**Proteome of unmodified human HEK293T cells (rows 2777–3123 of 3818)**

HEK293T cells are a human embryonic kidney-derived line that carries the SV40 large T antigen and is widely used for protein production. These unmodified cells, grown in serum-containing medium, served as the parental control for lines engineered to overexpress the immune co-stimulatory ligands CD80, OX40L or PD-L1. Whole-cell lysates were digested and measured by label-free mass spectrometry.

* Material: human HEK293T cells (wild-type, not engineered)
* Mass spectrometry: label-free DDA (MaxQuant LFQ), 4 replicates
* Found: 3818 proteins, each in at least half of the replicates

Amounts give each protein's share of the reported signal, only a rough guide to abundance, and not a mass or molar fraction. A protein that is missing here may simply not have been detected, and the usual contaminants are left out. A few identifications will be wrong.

Gene,Protein,Abundance (ppm),Detected in
SCCPDH,Saccharopine dehydrogenase-like oxidoreductase,18,3/4
POLR3E,DNA-directed RNA polymerase III subunit RPC5,18,4/4
SENP3,Sentrin-specific protease 3,18,4/4
ATL3,Atlastin-3,18,4/4
TRAFD1,TRAF-type zinc finger domain-containing protein 1,18,4/4
MRPS30,Large ribosomal subunit protein mL65,18,4/4
KIF3A,Kinesin-like protein KIF3A,18,4/4
GYG1,Glycogenin-1,18,4/4
AAGAB,Alpha- and gamma-adaptin-binding protein p34,18,3/4
PIP4K2C,Phosphatidylinositol 5-phosphate 4-kinase type-2 gamma,18,4/4
DPP9,Dipeptidyl peptidase 9,18,4/4
YEATS4,YEATS domain-containing protein 4,18,4/4
HIP1,Huntingtin-interacting protein 1,18,4/4
ARRB2,Beta-arrestin-2,18,4/4
RSRC2,Arginine/serine-rich coiled-coil protein 2,18,4/4
GCLC,Glutamate--cysteine ligase catalytic subunit,18,4/4
USP19,Ubiquitin carboxyl-terminal hydrolase 19,18,4/4
SOAT1,Sterol O-acyltransferase 1,18,3/4
IGBP1,Immunoglobulin-binding protein 1,18,4/4
DDX10,Probable ATP-dependent RNA helicase DDX10,18,4/4
KLC4,Kinesin light chain 4,18,4/4
IKBKG,NF-kappa-B essential modulator,18,4/4
FADD,FAS-associated death domain protein,18,4/4
PLK1,Serine/threonine-protein kinase PLK1,17,4/4
GCC2,GRIP and coiled-coil domain-containing protein 2,17,4/4
C11orf98,Uncharacterized protein C11orf98,17,4/4
GPATCH4,G patch domain-containing protein 4,17,4/4
COQ8A,"Atypical kinase COQ8A, mitochondrial",17,3/4
PCYOX1L,Prenylcysteine oxidase 1-like,17,4/4
KNTC1,Kinetochore-associated protein 1,17,4/4
TIPIN,TIMELESS-interacting protein,17,3/4
LAGE3,EKC/KEOPS complex subunit LAGE3,17,4/4
UBE2Z,Ubiquitin-conjugating enzyme E2 Z,17,4/4
PHKA1,"Phosphorylase b kinase regulatory subunit alpha, skeletal muscle isoform",17,3/4
PFDN4,Prefoldin subunit 4,17,4/4
VPS16,Vacuolar protein sorting-associated protein 16 homolog,17,3/4
ARHGEF7,Rho guanine nucleotide exchange factor 7,17,3/4
EPS15,Epidermal growth factor receptor substrate 15,17,4/4
ECD,Protein ecdysoneless homolog,17,3/4
MRPL17,Large ribosomal subunit protein bL17m,17,4/4
PRPF39,Pre-mRNA-processing factor 39,17,4/4
VPS36,Vacuolar protein-sorting-associated protein 36,17,4/4
ORC5,Origin recognition complex subunit 5,17,4/4
NUMB,Protein numb homolog,17,4/4
EED,Polycomb protein EED,17,4/4
MRPL48,Large ribosomal subunit protein mL48,17,4/4
ARL2BP,ADP-ribosylation factor-like protein 2-binding protein,17,4/4
BUD31,Protein BUD31 homolog,17,4/4
PHC2,Polyhomeotic-like protein 2,17,4/4
ATP6V1C1,V-type proton ATPase subunit C 1,17,4/4
THOC7,THO complex subunit 7,17,4/4
AKAP9,A-kinase anchor protein 9,17,4/4
PPCS,Phosphopantothenate--cysteine ligase,17,4/4
FIS1,Mitochondrial fission 1 protein,17,3/4
UBQLN4,Ubiquilin-4,17,4/4
CHEK1,Serine/threonine-protein kinase Chk1,17,4/4
CMC1,COX assembly mitochondrial protein homolog,17,4/4
SNAPIN,SNARE-associated protein Snapin,17,4/4
MSH3,DNA mismatch repair protein Msh3,17,4/4
HSD17B11,Estradiol 17-beta-dehydrogenase 11,17,3/4
FDFT1,Squalene synthase,17,3/4
CCDC93,Coiled-coil domain-containing protein 93,17,4/4
ZMYM4,Zinc finger MYM-type protein 4,17,4/4
MRPL14,Large ribosomal subunit protein uL14m,17,4/4
CPSF4,Cleavage and polyadenylation specificity factor subunit 4,17,4/4
CCDC86,Coiled-coil domain-containing protein 86,17,4/4
POP7,Ribonuclease P protein subunit p20,17,4/4
MRPS11,Small ribosomal subunit protein uS11m,17,4/4
VIRMA,Protein virilizer homolog,17,4/4
VPS33A,Vacuolar protein sorting-associated protein 33A,17,4/4
EMC7,Endoplasmic reticulum membrane protein complex subunit 7,17,4/4
GOLGA2,Golgin subfamily A member 2,17,4/4
GINS1,DNA replication complex GINS protein PSF1,17,4/4
GOPC,Golgi-associated PDZ and coiled-coil motif-containing protein,17,4/4
SYNGR2,Synaptogyrin-2,17,3/4
CBL,E3 ubiquitin-protein ligase CBL,17,4/4
MXRA7,Matrix-remodeling-associated protein 7,17,4/4
PVR,Poliovirus receptor,17,4/4
TPMT,Thiopurine S-methyltransferase,17,3/4
SRR,Serine racemase,17,4/4
UBE2D1/UBE2D4,Ubiquitin-conjugating enzyme E2 D1,17,3/4
RBM27,RNA-binding protein 27,17,4/4
DNAAF10,Dynein axonemal assembly factor 10,16,4/4
SMYD5,Protein-lysine N-trimethyltransferase SMYD5,16,4/4
CNOT10,CCR4-NOT transcription complex subunit 10,16,4/4
NUDT16L1,Tudor-interacting repair regulator protein,16,4/4
UPF2,Regulator of nonsense transcripts 2,16,4/4
SMC5,Structural maintenance of chromosomes protein 5,16,4/4
LSM14B,Protein LSM14 homolog B,16,4/4
FAIM,Fas apoptotic inhibitory molecule 1,16,3/4
EXOC5,Exocyst complex component 5,16,4/4
GNL3L,Guanine nucleotide-binding protein-like 3-like protein,16,4/4
SPIN1,Spindlin-1,16,4/4
NCAPG2,Condensin-2 complex subunit G2,16,4/4
CD151,CD151 antigen,16,3/4
CUTC,Copper homeostasis protein cutC homolog,16,4/4
RBMS1,"RNA-binding motif, single-stranded-interacting protein 1",16,4/4
DCTN5,Dynactin subunit 5,16,4/4
NT5C,"5'(3')-deoxyribonucleotidase, cytosolic type",16,3/4
SCO2,"Protein SCO2 homolog, mitochondrial",16,4/4
INTS13,Integrator complex subunit 13,16,4/4
CAMK1,Calcium/calmodulin-dependent protein kinase type 1,16,3/4
REXO4,RNA exonuclease 4,16,4/4
MKI67,Proliferation marker protein Ki-67,16,4/4
ZCCHC3,Zinc finger CCHC domain-containing protein 3,16,3/4
AKAP8,A-kinase anchor protein 8,16,4/4
SPC25,Kinetochore protein Spc25,16,4/4
SMPD4,Sphingomyelin phosphodiesterase 4,16,4/4
CFAP36,Cilia- and flagella-associated protein 36,16,3/4
DNAJB6,DnaJ homolog subfamily B member 6,16,3/4
GNPAT,Dihydroxyacetone phosphate acyltransferase,16,4/4
ARFGAP2,ADP-ribosylation factor GTPase-activating protein 2,16,4/4
TFCP2,Alpha-globin transcription factor CP2,16,3/4
PAXX,Protein PAXX,16,4/4
GATD1,Glutamine amidotransferase-like class 1 domain-containing protein 1,16,4/4
CCDC22,Coiled-coil domain-containing protein 22,16,4/4
KIF22,Kinesin-like protein KIF22,16,4/4
JAM3,Junctional adhesion molecule C,16,4/4
SFSWAP,"Splicing factor, suppressor of white-apricot homolog",16,4/4
PPM1E,Protein phosphatase 1E,16,2/4
HINT3,Adenosine 5'-monophosphoramidase HINT3,16,4/4
NME3,Nucleoside diphosphate kinase 3,16,4/4
YTHDC2,3'-5' RNA helicase YTHDC2,16,3/4
EIPR1,EARP and GARP complex-interacting protein 1,16,4/4
WASF2,Actin-binding protein WASF2,16,3/4
RMDN1,Regulator of microtubule dynamics protein 1,16,4/4
CLIP1,CAP-Gly domain-containing linker protein 1,16,4/4
DNASE2,Deoxyribonuclease-2-alpha,16,4/4
CASP3,Caspase-3,16,4/4
ERCC6L,DNA excision repair protein ERCC-6-like,16,4/4
HIRIP3,HIRA-interacting protein 3,16,3/4
DBI,Acyl-CoA-binding protein,16,3/4
STIM1,Stromal interaction molecule 1,15,4/4
NOP16,Nucleolar protein 16,15,4/4
PODXL,Podocalyxin,15,4/4
CRYZL1,Quinone oxidoreductase-like protein 1,15,4/4
AGO2,Protein argonaute-2,15,4/4
RRAGC/RRAGD,Ras-related GTP-binding protein C,15,4/4
SMAD5,Mothers against decapentaplegic homolog 5,15,4/4
AKAP1,"A-kinase anchor protein 1, mitochondrial",15,4/4
DERL1,Derlin-1,15,3/4
MEMO1,Protein MEMO1,15,4/4
NSA2,Ribosome biogenesis protein NSA2 homolog,15,4/4
CAND2,Cullin-associated NEDD8-dissociated protein 2,15,4/4
ALDH16A1,Aldehyde dehydrogenase family 16 member A1,15,4/4
CPT1A,"Carnitine O-palmitoyltransferase 1, liver isoform",15,4/4
TSR2,Pre-rRNA-processing protein TSR2 homolog,15,3/4
GOLIM4,Golgi integral membrane protein 4,15,4/4
CPS1,"Carbamoyl-phosphate synthase [ammonia], mitochondrial",15,4/4
LCMT1,Leucine carboxyl methyltransferase 1,15,4/4
ZBTB8OS,Protein archease,15,3/4
WDFY1,WD repeat and FYVE domain-containing protein 1,15,4/4
JUN,Transcription factor Jun,15,4/4
DCTN6,Dynactin subunit 6,15,4/4
RAF1,RAF proto-oncogene serine/threonine-protein kinase,15,4/4
RBPJ,Recombining binding protein suppressor of hairless,15,4/4
TRAPPC1,Trafficking protein particle complex subunit 1,15,4/4
CNOT3,CCR4-NOT transcription complex subunit 3,15,4/4
FUNDC2,FUN14 domain-containing protein 2,15,4/4
VASP,Vasodilator-stimulated phosphoprotein,15,4/4
MINPP1,Multiple inositol polyphosphate phosphatase 1,15,4/4
TRIP10,Cdc42-interacting protein 4,15,4/4
NCBP3,Nuclear cap-binding protein subunit 3,15,4/4
APOBEC3C,DNA dC->dU-editing enzyme APOBEC-3C,15,4/4
ACBD6,Acyl-CoA-binding domain-containing protein 6,15,4/4
CMC2,COX assembly mitochondrial protein 2 homolog,15,4/4
CDS2,Phosphatidate cytidylyltransferase 2,15,4/4
PPM1A,Protein phosphatase 1A,15,4/4
SURF4,Surfeit locus protein 4,15,4/4
BRD3,Bromodomain-containing protein 3,15,4/4
RNASET2,Ribonuclease T2,15,4/4
DCUN1D1,DCN1-like protein 1,15,4/4
TRUB1,Pseudouridylate synthase TRUB1,15,4/4
BAIAP2L1,BAR/IMD domain-containing adapter protein 2-like 1,15,4/4
ANKRD28,Serine/threonine-protein phosphatase 6 regulatory ankyrin repeat subunit A,15,4/4
HIKESHI,Protein Hikeshi,15,4/4
C8orf33,UPF0488 protein C8orf33,15,4/4
DPM3,Dolichol-phosphate mannosyltransferase subunit 3,15,3/4
TELO2,Telomere length regulation protein TEL2 homolog,15,4/4
CHTF18,Chromosome transmission fidelity protein 18 homolog,15,4/4
MIER1,Mesoderm induction early response protein 1,15,4/4
GPALPP1,GPALPP motifs-containing protein 1,15,4/4
MTMR1,Phosphatidylinositol-3-phosphate phosphatase MTMR1,15,4/4
POLR1E,DNA-directed RNA polymerase I subunit RPA49,15,4/4
MRPL41,Large ribosomal subunit protein mL41,15,3/4
LIMD1,LIM domain-containing protein 1,15,4/4
MIS18A,Protein Mis18-alpha,15,3/4
MAP7D1,MAP7 domain-containing protein 1,15,4/4
PNKP,Bifunctional polynucleotide phosphatase/kinase,15,4/4
UBE2Q1,Ubiquitin-conjugating enzyme E2 Q1,15,4/4
LTN1,E3 ubiquitin-protein ligase listerin,15,4/4
UBE3A,Ubiquitin-protein ligase E3A,15,4/4
TRIM24,Transcription intermediary factor 1-alpha,15,4/4
BCOR,BCL-6 corepressor,15,4/4
PCF11,Pre-mRNA cleavage complex 2 protein Pcf11,15,3/4
IFIT5,Interferon-induced protein with tetratricopeptide repeats 5,15,4/4
POLE,DNA polymerase epsilon catalytic subunit A,15,3/4
MAPKAPK2,MAP kinase-activated protein kinase 2,15,4/4
SURF6,Surfeit locus protein 6,14,4/4
TCF25,Ribosome quality control complex subunit TCF25,14,4/4
MAPT,Microtubule-associated protein tau,14,4/4
PIR,Pirin,14,4/4
TNPO2,Transportin-2,14,3/4
TTC9C,Tetratricopeptide repeat protein 9C,14,4/4
COL6A1,Collagen alpha-1(VI) chain,14,4/4
BIRC6,Dual E2 ubiquitin-conjugating enzyme/E3 ubiquitin-protein ligase BIRC6,14,4/4
NOM1,Nucleolar MIF4G domain-containing protein 1,14,4/4
MED4,Mediator of RNA polymerase II transcription subunit 4,14,4/4
SEC24D,Protein transport protein Sec24D,14,4/4
MRPS18A,Large ribosomal subunit protein mL66,14,4/4
APP,Amyloid-beta precursor protein,14,4/4
COX15,Heme A synthase COX15,14,3/4
TOX4,TOX high mobility group box family member 4,14,4/4
DUS3L,tRNA-dihydrouridine(47) synthase [NAD(P)(+)]-like,14,4/4
INF2,Inverted formin-2,14,4/4
TOR1AIP2,Torsin-1A-interacting protein 2,14,4/4
RPTOR,Regulatory-associated protein of mTOR,14,4/4
ELOA,Elongin-A,14,4/4
MRPL24,Large ribosomal subunit protein uL24m,14,4/4
NACC1,Nucleus accumbens-associated protein 1,14,4/4
DHX37,Probable ATP-dependent RNA helicase DHX37,14,4/4
CENPH,Centromere protein H,14,4/4
GEMIN2,Gem-associated protein 2,14,4/4
SLIT2,Slit homolog 2 protein,14,4/4
HACD2,Very-long-chain (3R)-3-hydroxyacyl-CoA dehydratase 2,14,3/4
PDIA5,Protein disulfide-isomerase A5,14,4/4
POLR3C,DNA-directed RNA polymerase III subunit RPC3,14,4/4
FKBP15,FK506-binding protein 15,14,4/4
ACADS,"Short-chain specific acyl-CoA dehydrogenase, mitochondrial",14,3/4
WDR74,WD repeat-containing protein 74,14,4/4
STAU2,Double-stranded RNA-binding protein Staufen homolog 2,14,4/4
HMCES,Abasic site processing protein HMCES,14,4/4
NOP9,Nucleolar protein 9,14,4/4
RB1,Retinoblastoma-associated protein,14,4/4
DICER1,Endoribonuclease Dicer,14,4/4
C12orf57,Protein C10,14,4/4
CDC42BPB,Serine/threonine-protein kinase MRCK beta,14,4/4
RADX,RPA-related protein RADX,14,4/4
CIZ1,Cip1-interacting zinc finger protein,14,4/4
ZFPL1,Zinc finger protein-like 1,14,4/4
PCID2,PCI domain-containing protein 2,14,3/4
MAP2K4,Dual specificity mitogen-activated protein kinase kinase 4,14,3/4
VPS35L,VPS35 endosomal protein-sorting factor-like,14,4/4
C1orf52,UPF0690 protein C1orf52,14,4/4
GET4,Golgi to ER traffic protein 4 homolog,14,4/4
RACGAP1,Rac GTPase-activating protein 1,14,4/4
RAI14,Ankycorbin,14,4/4
DIAPH2,Protein diaphanous homolog 2,14,3/4
AARSD1,Alanyl-tRNA editing protein Aarsd1,14,4/4
ATP6V1F,V-type proton ATPase subunit F,14,4/4
XRCC4,DNA repair protein XRCC4,14,4/4
YES1,Tyrosine-protein kinase Yes,14,4/4
PPP1R9B,Neurabin-2,14,4/4
PDK3,"[Pyruvate dehydrogenase (acetyl-transferring)] kinase isozyme 3, mitochondrial",14,4/4
RAP1B/RAP1BL,Ras-related protein Rap-1b,14,3/4
EYA3,Protein phosphatase EYA3,14,4/4
OSTF1,Osteoclast-stimulating factor 1,14,4/4
DHX40,Probable ATP-dependent RNA helicase DHX40,14,4/4
AIDA,"Axin interactor, dorsalization-associated protein",14,4/4
ASF1A,Histone chaperone ASF1A,14,4/4
HTT,Huntingtin,14,4/4
BICD2,Protein bicaudal D homolog 2,13,4/4
CDKN2AIP,CDKN2A-interacting protein,13,4/4
GPATCH8,G patch domain-containing protein 8,13,4/4
KYAT1,Kynurenine--oxoglutarate transaminase 1,13,4/4
OSBPL8,Oxysterol-binding protein-related protein 8,13,4/4
TSC22D2,TSC22 domain family protein 2,13,4/4
GIT1,ARF GTPase-activating protein GIT1,13,4/4
MRM3,"rRNA methyltransferase 3, mitochondrial",13,4/4
RABL6,Rab-like protein 6,13,4/4
HOOK3,Protein Hook homolog 3,13,4/4
CAP2,Adenylyl cyclase-associated protein 2,13,4/4
ATP6AP1,V-type proton ATPase subunit S1,13,4/4
RRAS2,Ras-related protein R-Ras2,13,4/4
CKAP2,Cytoskeleton-associated protein 2,13,4/4
BIN1,Myc box-dependent-interacting protein 1,13,4/4
KGD4,Alpha-ketoglutarate dehydrogenase component 4,13,4/4
UBE4A,Ubiquitin conjugation factor E4 A,13,4/4
PSME4,Proteasome activator complex subunit 4,13,4/4
TOE1,Target of EGR1 protein 1,13,4/4
PSMG2,Proteasome assembly chaperone 2,13,4/4
TOM1,Target of Myb1 membrane trafficking protein,13,3/4
MYCBP2,E3 ubiquitin-protein ligase MYCBP2,13,4/4
LRRFIP2,Leucine-rich repeat flightless-interacting protein 2,13,3/4
NBN,Nibrin,13,4/4
DVL2,Segment polarity protein dishevelled homolog DVL-2,13,4/4
CHEK2,Serine/threonine-protein kinase Chk2,13,4/4
MAP7D3,MAP7 domain-containing protein 3,13,4/4
FAM169A,Soluble lamin-associated protein of 75 kDa,13,4/4
PLCB3,"1-phosphatidylinositol 4,5-bisphosphate phosphodiesterase beta-3",13,4/4
ANK3,Ankyrin-3,13,4/4
SRA1,Steroid receptor RNA activator 1,13,4/4
RAB5A,Ras-related protein Rab-5A,13,2/4
POLR2K,"DNA-directed RNA polymerases I, II, and III subunit RPABC4",13,3/4
ASRGL1,Isoaspartyl peptidase/L-asparaginase,13,4/4
TTF2,Transcription termination factor 2,13,4/4
DDX52,Probable ATP-dependent RNA helicase DDX52,13,4/4
FRG1,Protein FRG1,13,3/4
TRAPPC11,Trafficking protein particle complex subunit 11,13,4/4
STX16,Syntaxin-16,13,4/4
ARPP19,cAMP-regulated phosphoprotein 19,13,4/4
PKN1,Serine/threonine-protein kinase N1,13,4/4
LGMN,Legumain,13,4/4
TLK2,Serine/threonine-protein kinase tousled-like 2,13,4/4
CASP2,Caspase-2,13,4/4
AP1S1,AP-1 complex subunit sigma-1A,13,3/4
PPP6R1,Serine/threonine-protein phosphatase 6 regulatory subunit 1,13,4/4
IVNS1ABP,Influenza virus NS1A-binding protein,13,4/4
ARL8A,ADP-ribosylation factor-like protein 8A,13,3/4
TFIP11,Tuftelin-interacting protein 11,13,4/4
ANKZF1,tRNA endonuclease ANKZF1,13,4/4
FNBP4,Formin-binding protein 4,13,4/4
B4GAT1,"Beta-1,4-glucuronyltransferase 1",13,2/4
TTN,Titin,13,2/4
SUN2,SUN domain-containing protein 2,13,4/4
CDC16,Cell division cycle protein 16 homolog,13,4/4
MPP2,MAGUK p55 subfamily member 2,13,4/4
TRMT5,tRNA (guanine(37)-N(1))-methyltransferase,13,4/4
IMP4,U3 small nucleolar ribonucleoprotein protein IMP4,13,3/4
GK/GK3,Glycerol kinase,13,4/4
ESF1,ESF1 homolog,13,4/4
SULT1A1/SULT1A2,Sulfotransferase 1A1,13,3/4
CDC23,Cell division cycle protein 23 homolog,13,4/4
TSG101,Tumor susceptibility gene 101 protein,13,4/4
NT5C2,Cytosolic purine 5'-nucleotidase,13,4/4
SERINC1,Serine incorporator 1,13,4/4
KAT7,Histone acetyltransferase KAT7,12,4/4
RPP40,Ribonuclease P protein subunit p40,12,3/4
EIF4EBP2,Eukaryotic translation initiation factor 4E-binding protein 2,12,4/4
ARNT,Aryl hydrocarbon receptor nuclear translocator,12,4/4
ATP11C,Phospholipid-transporting ATPase,12,3/4
OTUD6B,Deubiquitinase OTUD6B,12,4/4
AGAP3,"Arf-GAP with GTPase, ANK repeat and PH domain-containing protein 3",12,4/4
MAIP1,"m-AAA protease-interacting protein 1, mitochondrial",12,4/4
TAOK1,Serine/threonine-protein kinase TAO1,12,4/4
ZCCHC8,Zinc finger CCHC domain-containing protein 8,12,4/4
CNOT11,CCR4-NOT transcription complex subunit 11,12,3/4
TAF10,Transcription initiation factor TFIID subunit 10,12,4/4
CCDC117,Coiled-coil domain-containing protein 117,12,4/4
CDC42BPA,Serine/threonine-protein kinase MRCK alpha,12,3/4
CTDSPL2,CTD small phosphatase-like protein 2,12,4/4
VPS13C,Intermembrane lipid transfer protein VPS13C,12,4/4
GADD45GIP1,Large ribosomal subunit protein mL64,12,3/4
SGPL1,Sphingosine-1-phosphate lyase 1,12,3/4
AURKA,Aurora kinase A,12,4/4
PRKAB1,5'-AMP-activated protein kinase subunit beta-1,12,4/4
RNF138,E3 ubiquitin-protein ligase RNF138,12,4/4